RPS14 (Ribosomal protein S14), Bos taurus [A0A3Q1MCJ7]

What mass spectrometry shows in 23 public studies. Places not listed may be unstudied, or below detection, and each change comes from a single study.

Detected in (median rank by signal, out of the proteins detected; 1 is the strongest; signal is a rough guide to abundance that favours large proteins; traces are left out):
  granulosa cells  no. 200 of 4100 (1 study)
  myoblasts  no. 370 of 4800 (1 study)
  endometrial epithelial cells  no. 240 of 1700 (1 study)
  anterior pituitary  no. 400 of 3800 (1 study)
  cumulus cells  no. 340 of 2100 (1 study)
  submandibular gland  no. 470 of 3100 (1 study)
  MDBK cells  no. 570 of 3100 (1 study)
  MDBK cells (Bos taurus with Caprine alphaherpesvirus 1)  no. 570 of 3100 (1 study)
  testis  no. 700 of 4400 (1 study)
  oocytes  no. 270 of 560 (1 study)
  blastocyst  no. 670 of 2200 (2 studies, 450 to 890)
  milk somatic cells  no. 640 of 1500 (1 study)
  corpus luteum  no. 690 of 1700 (1 study)
  rumen epithelium  no. 1000 of 3000 (1 study)
  kidney  no. 1600 of 5200 (1 study)
  sperm  no. 1400 of 2100 (2 studies, 1200 to 1700)
  arcuate nucleus  no. 2500 of 4300 (1 study)

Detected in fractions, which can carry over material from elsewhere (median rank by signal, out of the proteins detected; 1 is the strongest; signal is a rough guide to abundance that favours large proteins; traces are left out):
  uterine fluid, extracellular vesicles  no. 150 of 1600 (2 studies, 110 to 180)
  ovarian medulla, decellularized extracellular matrix  no. 590 of 2200 (1 study)
  heart, mitochondria  no. 910 of 3500 (1 study)

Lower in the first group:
  corpus luteum of German Fleckvieh dairy cows | estrous cycle day 8-12 vs day 5-7 | 1.8× (n=8)

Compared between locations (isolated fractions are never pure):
  insoluble fraction of lens cortex fiber cells from bovine lenses | outer cortex region 1 vs outer cortex region 2 | 2.6× higher (n=4)